BT_1820, Pyruvate dehydrogenase, Bacteroides thetaiotaomicron

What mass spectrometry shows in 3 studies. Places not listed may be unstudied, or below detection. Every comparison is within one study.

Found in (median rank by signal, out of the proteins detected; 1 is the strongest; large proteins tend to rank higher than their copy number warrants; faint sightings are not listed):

cultured cells (Bacteroides thetaiotaomicron with Agathobacter rectalis); no. 760 of 2000 (1 study)
cultured cells; no. 940 of 1900 (2 studies, 840 to 1000)

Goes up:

whole cells of Bacteroides thetaiotaomicron VPI-5482; BT1221 (G6PDH) deletion vs wild type: 4.6-fold (n=6)
whole cells of Bacteroides thetaiotaomicron VPI-5482; rokA (glucokinase) deletion vs wild type: 2-fold (n=5)
whole cells of Bacteroides thetaiotaomicron VPI-5482; ppGpp0 in rokA deletion vs rokA deletion alone: 3.5-fold (n=5)
whole cells of Bacteroides thetaiotaomicron VPI-5482; rokA deletion in ppGpp0 background vs ppGpp0 alone: 1.8-fold (n=6)

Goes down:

Bacteroides thetaiotaomicron VPI-5482 cultures in minimal medium; mucin vs glucose as sole carbon source: quantified only in Glucose (n=3)
Bacteroides thetaiotaomicron VPI-5482 cultures in minimal medium; soy protein vs glucose as sole carbon source: quantified only in Glucose (n=3)
Bacteroides thetaiotaomicron VPI-5482 cultures in minimal medium; yeast protein vs glucose as sole carbon source: quantified only in Glucose (n=3)